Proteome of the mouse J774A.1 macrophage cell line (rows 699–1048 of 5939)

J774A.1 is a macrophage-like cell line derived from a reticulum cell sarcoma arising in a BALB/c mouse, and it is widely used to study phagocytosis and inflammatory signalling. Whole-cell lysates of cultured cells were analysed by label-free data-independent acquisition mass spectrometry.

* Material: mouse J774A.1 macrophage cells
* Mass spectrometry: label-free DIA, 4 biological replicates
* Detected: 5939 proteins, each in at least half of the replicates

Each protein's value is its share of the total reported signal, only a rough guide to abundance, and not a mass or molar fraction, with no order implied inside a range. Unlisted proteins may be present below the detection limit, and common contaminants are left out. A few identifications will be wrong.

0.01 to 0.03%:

* Aars1
* Abcf1
* Abi1
* Acad9
* Acadm
* Acat2
* Acin1
* Acp1
* Acsl3
* Actl6a
* Acy1
* Ada
* Adpgk
* Agps
* Ahcyl2/Ahcyl1
* Aif1
* Aifm1
* Aimp1
* Ak3
* Akr1e2
* Aldoc
* Alg5
* Anp32a
* Anxa7
* Ap2b1
* Ap2m1
* Arcn1
* Arglu1
* Arhgef2
* Asns
* Asph
* Atp5if1
* Atp6v1h
* Atxn2l
* Aup1
* Bin2
* Bop1
* Bsg
* Bzw1
* C1qbp
* C4b
* Capn2
* Cars1
* Casp3
* Cd14
* Cdc37
* Cdk1
* Cdv3
* Celf2
* Cept1
* Chchd3
* Chd4
* Chd5/Chd4
* Chordc1
* Cmpk1
* Cnpy2
* Copa
* Copb2
* Cox5a
* Cpsf6
* Creg1
* Csf1r
* Csnk2a1
* Csnk2b
* Ctsl
* Cwc15
* Cyba
* Cyfip2/Cyfip1
* Cyp51a1
* Cyrib
* Dcakd
* Ddb1
* Ddx1
* Ddx27
* Ddx47
* Ddx6
* Dhfr
* Dnajb11
* Dnajc3
* Dnajc8
* Dstn
* Dync1h1
* Ebna1bp2
* Eci1
* Edf1
* Ehd4
* Eif3b
* Eif3d
* Eif3g
* Eloc
* Emc2
* Emc7
* Emd
* Epb41l2
* Eprs1
* Etf1
* Fabp5
* Farsb
* Fcgr2
* Fkbp8
* Fth1
* Ftsj3
* Fubp1
* Fxyd5
* Gart
* Gatd3
* Gclm
* Get3
* Glg1
* Gmps
* Gnai3
* Gns
* Grb2
* Grn
* Grpel1
* Gsto1
* Gtpbp4
* H2-L/H2-D1
* Hadh
* Hadha
* Hadhb
* Hars1
* Hcfc1
* Hcls1
* Hibadh
* Hmga1
* Hnrnpul2
* Hsph1
* Iars1
* Idh1
* Igf2bp3
* Ilf3
* Impa1
* Inpp5d
* Ipo7
* Jpt2
* Kars1
* Khdrbs1
* Lap3
* Larp4
* Lars1
* Lig1
* Lman1
* Lonp1
* Lpxn
* Lrpap1
* Lrpprc
* Lrrfip1
* Lsm4
* Luc7l
* Lyn
* Magoh
* Manf
* Mapk1
* Mat2a
* Me2
* Mesd
* Metap2
* Mrpl39
* Mrps25
* Mrps34
* Mrto4
* Mta2
* Mtch1
* Mtch2
* Mtx1
* Mvp
* Mydgf
* Myef2
* Myl1
* Myl6
* Myo1c
* Naa15
* Nasp
* Nat10
* Naxe
* Nceh1
* Ncf1
* Ncln
* Ncoa5
* Ncstn
* Ndufa2
* Ndufa7
* Ndufb10
* Ndufb11
* Ndufs3
* Nes
* Nhp2
* Niban1
* Nme3
* Nmt1
* Nop10
* Nop16
* Nptn
* Nsf
* Nudcd3
* Nudt21
* Numa1
* Nup155
* Nup85
* Nup93
* Ola1
* Osbpl8
* Ostf1
* Oxa1l
* Pafah1b2
* Pck2
* Pdcd6ip
* Pdha1
* Pdhb
* Pdxk
* Pes1
* Pf4
* Pgls
* Pgrmc2
* Pla2g4a
* Plekho2
* Plod1
* Plxnb2
* Pnn
* Polr2e
* Ppa1
* Ppp1r18
* Ppp2cb/Ppp2ca
* Ppt1
* Pqbp1
* Prdx4
* Prkar1a
* Prps2/Prps1
* Prrc2c
* Psap
* Psip1
* Psmb10
* Psmb3
* Psmb8
* Psmc2
* Psmd1
* Psmd12
* Psmd13
* Psmd3
* Psmd4
* Psme1
* Psme2
* Ptbp3
* Puf60
* Qars1
* Qki
* Rab10
* Rab18
* Rab1a
* Rab2a/Rab2b
* Rab32
* Rab5b
* Rab8a
* Rae1
* Ralb
* Rangap1
* Rap1b
* Rap2b/Rap2a/Rap2c
* Rbbp7
* Rbm25
* Rbpj
* Rdh11
* Rdx
* Ripk3
* Rpf2
* Rsl24d1
* RTRAF
* Safb2
* Samhd1
* Scp2
* Sdcbp
* Sec11a
* Septin2
* Serpinb6
* Sf3a1
* Sf3a2
* Sf3a3
* Sf3b4
* Sgpl1
* Sh3bgrl
* Slc1a5
* Slc25a1
* Slc25a13
* Slc25a24
* Slc7a5
* Smarca1/Smarca5
* Smarcc1
* Smc1a
* Smc3
* Snrnp70
* Snrpa
* Snrpb2
* Snrpf
* Snw1
* Sqor
* Srpk1
* Srrm1
* Srrm2
* Srsf4
* Srsf5
* Srsf9
* Ssbp1
* Stap1
* Strap
* Stx7
* Sub1
* Sucla2
* Suclg2
* Tapbp
* Tars1
* Tcea1
* Tcof1
* Thrap3
* Tmed5
* Tmsb4x
* Tmx1
* Tnpo1
* Tomm70
* Tpm1
* Tpr
* Twf2
* Txndc5
* Txnl1
* U2surp
* Uap1l1
* Uba1
* Uba2
* Ube2l3
* Ube2m
* Ubtf
* Upf1
* Uqcr10
* Uqcrb
* Uqcrfs1
* Usp14
* Usp5
* Utp18
* Vps26a
* Vps35
* Vwa5a
* Wasf2
* Wdr12
* Wdr43
* Wdr74
* Wipf1
* Xpo1
* Xrn2
* Yars1
* Ybx3